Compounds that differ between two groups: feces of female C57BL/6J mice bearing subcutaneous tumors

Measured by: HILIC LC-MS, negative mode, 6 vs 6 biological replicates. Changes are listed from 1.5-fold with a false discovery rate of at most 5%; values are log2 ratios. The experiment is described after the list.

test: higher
name,log2_fold_change
UDP-glucosamine,+7.9
Succinic acid,+6.5
Arabinonic acid,+5.2
N-Carbamoylaspartic acid,+4.9
UDP-glucose,+4.4
Glucose 6-phosphate,+4.4
Pimelic acid,+4.1
Fumaric acid,+4.1
Indolelactic acid,+4.0
N-Acetylserine,+3.9
N-Acetylglucosamine 6-phosphate,+3.8
Glycerophosphoethanolamine,+3.8
UDP-N-acetylglucosamine,+3.6
Cinnamic acid,+3.6
PI 20:4_18:0,+3.5
AMP,+3.2
LPG 18:0,+3.2
Xanthine,+3.2
PE 16:1_16:1,+3.0
Leucinic acid,+2.9
Glycerol 3-phosphate,+2.9
Phenyllactic acid,+2.8
Malic acid,+2.8
DG 39:6,+2.7
UMP,+2.7
2-Hydroxyvaleric acid,+2.6
5-Aminolevulinic acid,+2.6
2-Isopropylmalic acid,+2.5
PG 18:2_18:2,+2.5
Propionylglycine,+2.5
Glyceric acid,+2.4
Glutamine,+2.4
N-Acetyltryptophan,+2.3
Sepiapterin,+2.3
FMN,+2.2
Heptanoylglycine,+2.1
PG 16:1_16:0,+2.1
Methylsuccinic acid,+2.1
PE P-38:6,+2.1
Pyroglutamic acid,+2.1
Threonic acid,+2.1
cAMP,+2.0
2-Hydroxyglutaric acid,+2.0
Ala-Ser,+2.0
Cyclic ADP-ribose,+2.0
Isoglutamine,+2.0
Leucyl-Glycine,+2.0
PE 16:1/16:0,+1.9
Galactonic acid,+1.9
Capryloylglycine,+1.9
Maleylacetate,+1.9
N-Carboxyethyl-gamma-aminobutyric acid,+1.9
Cysteic acid,+1.8
Tricarballylic acid,+1.8
Retinol,+1.8
Ribose,+1.7
Hydroxymethylphosphonic acid,+1.7
3-Isopropylmalic acid,+1.7
PE 18:0/18:2,+1.6
3-Ureidopropionic acid,+1.6
Taurine,+1.6
N-Acetylglutamine,+1.5
Hexosal,+1.5
Serine,+1.5
Hexanoylglycine,+1.4
N-Gluconyl ethanolamine,+1.4
Vanillylmandelic acid,+1.3
Sorbitol,+1.3
Dihydrothymine,+1.3
Leucyl-Alanine,+1.3
Glutaconic acid,+1.2
Undecanoic acid,+1.2
Ribitol,+1.2
Dimethylformamide,+1.1
Val-Gly,+1.1
Methionine,+1.1
Imidazoleacetic acid ribotide,+1.1
Cerotic acid,+0.9
2-Ethylbutyraldehyde,+0.9
Inositol cyclic phosphate,+0.9
Lignoceric acid,+0.9
Pyruvic acid,+0.9
N-Acetylasparagine,+0.8
Neuraminic acid,+0.8
Alanine,+0.8
2-Dehydrogluconic acid,+0.8
Galacturonic acid,+0.8
FA 23:0,+0.8
N-Acetylaspartic acid,+0.8
FA 17:0,+0.7
FA 25:0,+0.7
5-Aminovaleric acid,+0.7
Valine,+0.7
FA 26:1,+0.7
FA 25:1,+0.6
N-Formylaspartic acid,+0.6

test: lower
metabolite,log2_fold_change
Phytosphingosine,-3.9
Asparagine,-3.8
Sphingosine 18:1;O2,-2.7
2-Aminohexadecanoic acid,-2.5
Biotin,-2.4
Glu-Gly,-2.0
Pyridoxine,-1.9
Phenylacetic acid,-1.9
Indole,-1.7
FA 20:2,-1.7
Lithocholic acid,-1.7
CAR 6:0;OH,-1.6
FA 26:4,-1.6
FA 22:3,-1.5
FA 20:3,-1.5
CAR 14:1,-1.5
FA 19:1,-1.5
Tyrosine,-1.4
N-Methylanthranilic acid,-1.4
7-Methylguanosine,-1.4
Dehydroretinal,-1.3
Chenodeoxycholic acid,-1.3
Podecdysone B,-1.3
FA 24:6,-1.3
Cincassiol B,-1.3
Dihydroxycholesterol,-1.2
CAR 14:2,-1.2
3-Methylhistidine,-1.2
Tyrosol 4-sulfate,-1.2
FA 18:4,-1.2
CAR 18:1,-1.2
FA 20:1,-1.2
FA 19:2,-1.2
FA 24:5,-1.2
FA 22:4,-1.2
CAR 16:2,-1.1
Glycyl-Phenylalanine,-1.1
"Indole-5,6-quinone",-1.1
Propionylcarnitine,-1.1
Asparaginyl-hydroxyproline,-1.1
FA 22:5,-1.1
Taurocholic acid,-1.1
O-Phospho-4-hydroxy-L-threonine,-1.1
5-Methoxytryptophan,-1.1
2-Oxoglutaramic acid,-1.1
FA 22:2,-1.1
3-Hydroxybutyric acid,-1.1
Sulfoglycolithocholic acid or isomer,-1.0
3-Phenylpropionic acid,-1.0
Pregnenolone acetate,-1.0
FA 22:6,-1.0
PI 34:0,-1.0
gamma-Glutamyltyrosine,-1.0
Aminohydroxyphenylalanine,-1.0
FA 24:4,-1.0
Mescaline,-1.0
Ribothymidine,-1.0
4-Hydroxybutyric acid,-1.0
Tiglic acid,-1.0
5-Hydroxyindoleacetic acid,-0.9
Indole-3-carboxylic acid,-0.9
Cytidine,-0.9
4-Methylvaleric acid,-0.9
Nicotinamide riboside,-0.9
Isoliquiritigenin,-0.8
Hydroxyvalerylglycine,-0.8
Pyridoxamine,-0.8
Idebenone,-0.8
Methyl pantothenate,-0.8
Valeric acid,-0.8
Palythinol,-0.8
Ethylmethylmaleimide,-0.8
Raffinose,-0.8
De-O-methylsterigmatocystin,-0.8
2-Hydroxypyridine,-0.7
Indican,-0.7
Docosyl 4-hydroxybenzoate,-0.7
FA 17:2,-0.7
Prostaglandin E3,-0.7
N-Acetylglucosamine,-0.7
Menthyl acetoacetate,-0.6
Prostaglandin E2,-0.6
Thymidine,-0.6
Gluconolactone,-0.6

The two groups: high-cellulose purified diet with 8% inulin vs low-fiber purified diet, both with anti-PD-1. This comparison uses feces from female C57BL/6J mice with subcutaneous B16-OVA melanomas receiving anti-PD-1 antibody. One group ate a purified diet rich in both cellulose and inulin (8%). The other ate a low-cellulose, inulin-free purified diet. Inulin is a readily fermented soluble fiber, so this contrast carries the largest inulin dose among the purified diets. Samples were measured by untargeted HILIC LC-MS in negative ion mode.

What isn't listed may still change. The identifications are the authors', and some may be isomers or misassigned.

The increases are led by UDP-glucosamine and succinic acid, along with fumaric and malic acids, other nucleotide sugars and glucose 6-phosphate. This pattern fits more active bacterial fermentation and biomass. Sphingoid bases such as phytosphingosine and sphingosine decrease, as do asparagine, several long-chain fatty acids and lithocholic acid.